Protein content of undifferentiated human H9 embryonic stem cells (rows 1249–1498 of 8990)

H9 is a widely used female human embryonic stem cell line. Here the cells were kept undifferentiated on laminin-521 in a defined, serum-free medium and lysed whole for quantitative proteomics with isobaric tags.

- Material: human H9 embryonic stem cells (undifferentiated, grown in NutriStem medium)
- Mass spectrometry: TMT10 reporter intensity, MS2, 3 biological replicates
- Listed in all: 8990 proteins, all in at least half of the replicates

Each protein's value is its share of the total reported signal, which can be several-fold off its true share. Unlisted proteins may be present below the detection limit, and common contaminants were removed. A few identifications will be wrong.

| Symbol | Protein | Share (%) |
| --- | --- | --- |
| SETDB1 | Histone-lysine N-methyltransferase SETDB1 | 0.021 |
| ASH2L | Set1/Ash2 histone methyltransferase complex subunit ASH2 | 0.021 |
| SUMO1 | Small ubiquitin-related modifier 1 | 0.021 |
| ZC3H4 | Zinc finger CCCH domain-containing protein 4 | 0.021 |
| TFG | Protein TFG | 0.021 |
| THYN1 | Thymocyte nuclear protein 1 | 0.021 |
| RTF1 | RNA polymerase-associated protein RTF1 homolog | 0.021 |
| H1-10 | Histone H1.10 | 0.021 |
| RABEP1 | Rab GTPase-binding effector protein 1 | 0.021 |
| LEMD3 | Inner nuclear membrane protein Man1 | 0.021 |
| STAT5B/STAT5A | Signal transducer and activator of transcription 5B | 0.021 |
| SMG1 | Serine/threonine-protein kinase SMG1 | 0.021 |
| AK2 | Adenylate kinase 2, mitochondrial | 0.021 |
| MARCKSL1 | MARCKS-related protein | 0.021 |
| CTTNBP2NL | CTTNBP2 N-terminal-like protein | 0.021 |
| ANXA7 | Annexin A7 | 0.021 |
| NSD1 | Histone-lysine N-methyltransferase, H3 lysine-36 specific | 0.021 |
| LLGL1 | Lethal(2) giant larvae protein homolog 1 | 0.021 |
| ORC3 | Origin recognition complex subunit 3 | 0.021 |
| SORD | Sorbitol dehydrogenase | 0.021 |
| VAPA | Vesicle-associated membrane protein-associated protein A | 0.021 |
| BUB3 | Mitotic checkpoint protein BUB3 | 0.021 |
| CRNKL1 | Crooked neck-like protein 1 | 0.021 |
| COPS2 | COP9 signalosome complex subunit 2 | 0.021 |
| TUBA1C | Tubulin alpha-1C chain | 0.021 |
| SPECC1L | Cytospin-A | 0.021 |
| MYLK | Myosin light chain kinase, smooth muscle | 0.021 |
| SIRT1 | NAD-dependent protein deacetylase sirtuin-1 | 0.021 |
| TAGLN2 | Transgelin-2 | 0.021 |
| MGA | MAX gene-associated protein | 0.021 |
| TOMM40 | Mitochondrial import receptor subunit TOM40 homolog | 0.021 |
| ASS1 | Argininosuccinate synthase | 0.021 |
| P4HA1 | Prolyl 4-hydroxylase subunit alpha-1 | 0.021 |
| BASP1 | Brain acid soluble protein 1 | 0.021 |
| PLK1 | Serine/threonine-protein kinase PLK1 | 0.021 |
| RPL27 | Large ribosomal subunit protein eL27 | 0.021 |
| PMPCB | Mitochondrial-processing peptidase subunit beta | 0.021 |
| PGM1 | Phosphoglucomutase-1 | 0.021 |
| ATXN10 | Ataxin-10 | 0.021 |
| EPB41 | Protein 4.1 | 0.021 |
| SALL2 | Sal-like protein 2 | 0.02 |
| FBL | rRNA 2'-O-methyltransferase fibrillarin | 0.02 |
| FTL | Ferritin light chain | 0.02 |
| LMO7 | LIM domain only protein 7 | 0.02 |
| IQGAP3 | Ras GTPase-activating-like protein IQGAP3 | 0.02 |
| ATP5PO | ATP synthase peripheral stalk subunit OSCP, mitochondrial | 0.02 |
| ARFIP1 | Arfaptin-1 | 0.02 |
| MAGI1 | Membrane-associated guanylate kinase, WW and PDZ domain-containing protein 1 | 0.02 |
| PTPN11 | Tyrosine-protein phosphatase non-receptor type 11 | 0.02 |
| TPM4 | Tropomyosin alpha-4 chain | 0.02 |
| CALM3/CALM2/CALM1 | Calmodulin-3 | 0.02 |
| PIK3C3 | Phosphatidylinositol 3-kinase catalytic subunit type 3 | 0.02 |
| MPDZ | Multiple PDZ domain protein | 0.02 |
| MTOR | Serine/threonine-protein kinase mTOR | 0.02 |
| RBM34 | RNA-binding protein 34 | 0.02 |
| FLOT1 | Flotillin-1 | 0.02 |
| SMC5 | Structural maintenance of chromosomes protein 5 | 0.02 |
| MYO5A | Unconventional myosin-Va | 0.02 |
| CUL5 | Cullin-5 | 0.02 |
| COL6A1 | Collagen alpha-1(VI) chain | 0.02 |
| OAT | Ornithine aminotransferase, mitochondrial | 0.02 |
| LGALS1 | Galectin-1 | 0.02 |
| LRRN1 | Leucine-rich repeat neuronal protein 1 | 0.02 |
| RPRD2 | Regulation of nuclear pre-mRNA domain-containing protein 2 | 0.02 |
| CPNE3 | Copine-3 | 0.02 |
| CAPZA1 | F-actin-capping protein subunit alpha-1 | 0.02 |
| UBAP2 | Ubiquitin-associated protein 2 | 0.02 |
| EIF2AK2 | Interferon-induced, double-stranded RNA-activated protein kinase | 0.02 |
| BEND3 | BEN domain-containing protein 3 | 0.02 |
| IVNS1ABP | Influenza virus NS1A-binding protein | 0.02 |
| SGTA | Small glutamine-rich tetratricopeptide repeat-containing protein alpha | 0.02 |
| NUDT21 | Cleavage and polyadenylation specificity factor subunit 5 | 0.02 |
| ERLIN2 | Erlin-2 | 0.02 |
| TBCA | Tubulin-specific chaperone A | 0.02 |
| ELAVL1 | ELAV-like protein 1 | 0.02 |
| SLC1A5 | Neutral amino acid transporter B(0) | 0.02 |
| PCYOX1 | Prenylcysteine oxidase 1 | 0.02 |
| FRAS1 | Extracellular matrix organizing protein FRAS1 | 0.02 |
| CDC27 | Cell division cycle protein 27 homolog | 0.02 |
| COPS3 | COP9 signalosome complex subunit 3 | 0.02 |
| PSMD7 | 26S proteasome non-ATPase regulatory subunit 7 | 0.02 |
| THOC1 | THO complex subunit 1 | 0.02 |
| VASP | Vasodilator-stimulated phosphoprotein | 0.02 |
| HNRNPLL | Heterogeneous nuclear ribonucleoprotein L-like | 0.02 |
| CCDC88A | Girdin | 0.02 |
| ARID1B | AT-rich interactive domain-containing protein 1B | 0.02 |
| EIF2AK4 | eIF-2-alpha kinase GCN2 | 0.02 |
| PMM2 | Phosphomannomutase 2 | 0.02 |
| NUP160 | Nuclear pore complex protein Nup160 | 0.02 |
| NCLN | BOS complex subunit NCLN | 0.02 |
| PGM2L1 | Glucose 1,6-bisphosphate synthase | 0.02 |
| ETFB | Electron transfer flavoprotein subunit beta | 0.02 |
| PMS1 | PMS1 protein homolog 1 | 0.02 |
| TWF2 | Twinfilin-2 | 0.02 |
| GRIPAP1 | GRIP1-associated protein 1 | 0.02 |
| WDR82 | WD repeat-containing protein 82 | 0.02 |
| GOLGA2 | Golgin subfamily A member 2 | 0.02 |
| NIBAN1 | Protein Niban 1 | 0.02 |
| PALLD | Palladin | 0.02 |
| NT5DC1 | 5'-nucleotidase domain-containing protein 1 | 0.02 |
| KPNA4 | Importin subunit alpha-3 | 0.02 |
| MAP1S | Microtubule-associated protein 1S | 0.02 |
| MTDH | Protein LYRIC | 0.02 |
| EIF2B1 | Translation initiation factor eIF2B subunit alpha | 0.02 |
| RBBP4 | Histone-binding protein RBBP4 | 0.02 |
| ATP5F1C | ATP synthase F(1) complex subunit gamma, mitochondrial | 0.02 |
| MYH14 | Myosin-14 | 0.02 |
| PBDC1 | Protein PBDC1 | 0.02 |
| PTGES2 | Prostaglandin E synthase 2 | 0.02 |
| MORF4L1 | Mortality factor 4-like protein 1 | 0.02 |
| CAST | Calpastatin | 0.02 |
| TBC1D15 | TBC1 domain family member 15 | 0.02 |
| TLE3 | Transducin-like enhancer protein 3 | 0.02 |
| ATF7IP | Activating transcription factor 7-interacting protein 1 | 0.02 |
| EHBP1 | EH domain-binding protein 1 | 0.02 |
| SOD1 | Superoxide dismutase [Cu-Zn] | 0.02 |
| EXOC2 | Exocyst complex component 2 | 0.02 |
| DRG2 | Developmentally-regulated GTP-binding protein 2 | 0.02 |
| ALDH4A1 | Delta-1-pyrroline-5-carboxylate dehydrogenase, mitochondrial | 0.02 |
| RPS17 | Small ribosomal subunit protein eS17 | 0.02 |
| VIRMA | Protein virilizer homolog | 0.02 |
| TIAL1 | Nucleolysin TIAR | 0.02 |
| PALS2 | Protein PALS2 | 0.02 |
| CHERP | Calcium homeostasis endoplasmic reticulum protein | 0.02 |
| ACO1 | Cytoplasmic aconitate hydratase | 0.019 |
| EHMT1 | Histone-lysine N-methyltransferase EHMT1 | 0.019 |
| NOP14 | Nucleolar protein 14 | 0.019 |
| CLINT1 | Clathrin interactor 1 | 0.019 |
| APRT | Adenine phosphoribosyltransferase | 0.019 |
| WASHC2A | WASH complex subunit 2A | 0.019 |
| PMPCA | Mitochondrial-processing peptidase subunit alpha | 0.019 |
| CHAF1A | Chromatin assembly factor 1 subunit A | 0.019 |
| ESF1 | ESF1 homolog | 0.019 |
| ABCC1 | Multidrug resistance-associated protein 1 | 0.019 |
| BCCIP | BRCA2 and CDKN1A-interacting protein | 0.019 |
| TTF2 | Transcription termination factor 2 | 0.019 |
| MON2 | Protein MON2 homolog | 0.019 |
| SNX1 | Sorting nexin-1 | 0.019 |
| ADD1 | Alpha-adducin | 0.019 |
| GLO1 | Lactoylglutathione lyase | 0.019 |
| RAB7A | Ras-related protein Rab-7a | 0.019 |
| ITGAV | Integrin alpha-V | 0.019 |
| SHTN1 | Shootin-1 | 0.019 |
| VPS13C | Intermembrane lipid transfer protein VPS13C | 0.019 |
| AIF1L | Allograft inflammatory factor 1-like | 0.019 |
| PDAP1 | 28 kDa heat- and acid-stable phosphoprotein | 0.019 |
| BCR | Breakpoint cluster region protein | 0.019 |
| CTSC | Dipeptidyl peptidase 1 | 0.019 |
| ACTR1A | Alpha-centractin | 0.019 |
| CBX2 | Chromobox protein homolog 2 | 0.019 |
| KPNA6 | Importin subunit alpha-7 | 0.019 |
| IDH2 | Isocitrate dehydrogenase [NADP], mitochondrial | 0.019 |
| ELP2 | Elongator complex protein 2 | 0.019 |
| VDAC3 | Non-selective voltage-gated ion channel VDAC3 | 0.019 |
| KIF23 | Kinesin-like protein KIF23 | 0.019 |
| SLC25A11 | Mitochondrial 2-oxoglutarate/malate carrier protein | 0.019 |
| SNRNP40 | U5 small nuclear ribonucleoprotein 40 kDa protein | 0.019 |
| KMT2A | Histone-lysine N-methyltransferase 2A | 0.019 |
| PFDN2 | Prefoldin subunit 2 | 0.019 |
| POLDIP3 | Polymerase delta-interacting protein 3 | 0.019 |
| MSH3 | DNA mismatch repair protein Msh3 | 0.019 |
| NCDN | Neurochondrin | 0.019 |
| TXNDC5 | Thioredoxin domain-containing protein 5 | 0.019 |
| PPIL1 | Peptidyl-prolyl cis-trans isomerase-like 1 | 0.019 |
| PSME4 | Proteasome activator complex subunit 4 | 0.019 |
| OSBP | Oxysterol-binding protein 1 | 0.019 |
| UQCRB | Cytochrome b-c1 complex subunit 7 | 0.019 |
| GIT1 | ARF GTPase-activating protein GIT1 | 0.019 |
| IPO4 | Importin-4 | 0.019 |
| PLXNB2 | Plexin-B2 | 0.019 |
| CWC22 | Pre-mRNA-splicing factor CWC22 homolog | 0.019 |
| SCYL1 | N-terminal kinase-like protein | 0.019 |
| THOC5 | THO complex subunit 5 | 0.019 |
| UTP4 | U3 small nucleolar RNA-associated protein 4 homolog | 0.019 |
| CSPG4 | Chondroitin sulfate proteoglycan 4 | 0.019 |
| CDC23 | Cell division cycle protein 23 homolog | 0.019 |
| GATD3 | Glutamine amidotransferase-like class 1 domain-containing protein 3, mitochondrial | 0.019 |
| C1QBP | Complement component 1 Q subcomponent-binding protein, mitochondrial | 0.019 |
| MRPL39 | Large ribosomal subunit protein mL39 | 0.019 |
| RCN1 | Reticulocalbin-1 | 0.019 |
| PEDS1-UBE2V1 | HCG2044781 | 0.019 |
| EPCAM | Epithelial cell adhesion molecule | 0.019 |
| RAB6A | Ras-related protein Rab-6A | 0.019 |
| ANOS1 | Anosmin-1 | 0.019 |
| PSMD14 | 26S proteasome non-ATPase regulatory subunit 14 | 0.019 |
| RFC5 | Replication factor C subunit 5 | 0.019 |
| FARSA | Phenylalanine--tRNA ligase alpha subunit | 0.019 |
| USP11 | Ubiquitin carboxyl-terminal hydrolase 11 | 0.019 |
| PSMA2 | Proteasome subunit alpha type-2 | 0.019 |
| MMUT | Methylmalonyl-CoA mutase, mitochondrial | 0.019 |
| H1-4 | Histone H1.4 | 0.019 |
| INCENP | Inner centromere protein | 0.019 |
| PPM1B | Protein phosphatase 1B | 0.019 |
| ACADVL | Very long-chain specific acyl-CoA dehydrogenase, mitochondrial | 0.019 |
| SOX2 | Transcription factor SOX-2 | 0.019 |
| FKBP8 | Peptidyl-prolyl cis-trans isomerase FKBP8 | 0.019 |
| SEC24D | Protein transport protein Sec24D | 0.019 |
| NT5DC2 | 5'-nucleotidase domain-containing protein 2 | 0.019 |
| PHF5A | PHD finger-like domain-containing protein 5A | 0.019 |
| SMU1 | WD40 repeat-containing protein SMU1 | 0.019 |
| XPNPEP1 | Xaa-Pro aminopeptidase 1 | 0.019 |
| TXNDC17 | Thioredoxin domain-containing protein 17 | 0.019 |
| SCYL2 | SCY1-like protein 2 | 0.019 |
| ANAPC7 | Anaphase-promoting complex subunit 7 | 0.019 |
| DDOST | Dolichyl-diphosphooligosaccharide--protein glycosyltransferase 48 kDa subunit | 0.019 |
| TBL1XR1 | F-box-like/WD repeat-containing protein TBL1XR1 | 0.019 |
| EP300 | Histone acetyltransferase p300 | 0.019 |
| EPS15L1 | Epidermal growth factor receptor substrate 15-like 1 | 0.019 |
| CDK12 | Cyclin-dependent kinase 12 | 0.019 |
| ECI2 | Enoyl-CoA delta isomerase 2 | 0.019 |
| ALDH6A1 | Methylmalonate-semialdehyde/malonate-semialdehyde dehydrogenase [acylating], mitochondrial | 0.019 |
| JPT2 | Jupiter microtubule associated homolog 2 | 0.019 |
| BRD4 | Bromodomain-containing protein 4 | 0.019 |
| GSS | Glutathione synthetase | 0.018 |
| NMT1 | Glycylpeptide N-tetradecanoyltransferase 1 | 0.018 |
| NCOR2 | Nuclear receptor corepressor 2 | 0.018 |
| APPL1 | DCC-interacting protein 13-alpha | 0.018 |
| ATP5PB | ATP synthase peripheral stalk subunit b, mitochondrial | 0.018 |
| CLTA | Clathrin light chain A | 0.018 |
| GEMIN4 | Gem-associated protein 4 | 0.018 |
| POLR1B | DNA-directed RNA polymerase I subunit RPA2 | 0.018 |
| SLC39A10 | Zinc transporter ZIP10 | 0.018 |
| LYAR | Cell growth-regulating nucleolar protein | 0.018 |
| PCCA | Propionyl-CoA carboxylase alpha chain, mitochondrial | 0.018 |
| CEMIP2 | Cell surface hyaluronidase CEMIP2 | 0.018 |
| RAP1GDS1 | Rap1 GTPase-GDP dissociation stimulator 1 | 0.018 |
| GTF3C2 | General transcription factor 3C polypeptide 2 | 0.018 |
| ARID2 | AT-rich interactive domain-containing protein 2 | 0.018 |
| NCAPG2 | Condensin-2 complex subunit G2 | 0.018 |
| COX4I1 | Cytochrome c oxidase subunit 4 isoform 1, mitochondrial | 0.018 |
| CSTF3 | Cleavage stimulation factor subunit 3 | 0.018 |
| DCTN2 | Dynactin subunit 2 | 0.018 |
| JMJD1C | Probable JmjC domain-containing histone demethylation protein 2C | 0.018 |
| TRIO | Triple functional domain protein | 0.018 |
| ITGB5 | Integrin beta-5 | 0.018 |
| TBC1D4 | TBC1 domain family member 4 | 0.018 |
| LPP | Lipoma-preferred partner | 0.018 |
| APMAP | Adipocyte plasma membrane-associated protein | 0.018 |
| ELAC2 | Zinc phosphodiesterase ELAC protein 2 | 0.018 |
| MAD2L1 | Mitotic spindle assembly checkpoint protein MAD2A | 0.018 |
| EIF2B3 | Translation initiation factor eIF2B subunit gamma | 0.018 |
| AIDA | Axin interactor, dorsalization-associated protein | 0.018 |
| SNX6 | Sorting nexin-6 | 0.018 |
| RNASEH2A | Ribonuclease H2 subunit A | 0.018 |
| RAB13 | Ras-related protein Rab-13 | 0.018 |
| PPP1R10 | Serine/threonine-protein phosphatase 1 regulatory subunit 10 | 0.018 |
| SETX | Probable helicase senataxin | 0.018 |
| H1-2 | Histone H1.2 | 0.018 |
| BAG6 | Large proline-rich protein BAG6 | 0.018 |
| CHD1L | Chromodomain-helicase-DNA-binding protein 1-like | 0.018 |